Title: Pulmonary surfactant-associated protein D (SFTPD), Sus scrofa

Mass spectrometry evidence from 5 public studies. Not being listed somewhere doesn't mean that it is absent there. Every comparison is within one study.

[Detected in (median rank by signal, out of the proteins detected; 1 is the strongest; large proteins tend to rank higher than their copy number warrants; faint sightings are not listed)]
• lung — #880 of 4600 (1 study)
• lung — #920 of 4200 (2 studies, 870 to 980)
• lung lower lobe — #1400 of 3200 (1 study)
• lung upper lobe — #1500 of 2900 (1 study)
• ileum — #2100 of 3300 (1 study)

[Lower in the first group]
• endpoint after lavage and harmful ventilation vs before injury — lung biopsies of anaesthetised Yorkshire pigs — 3-fold (n=2)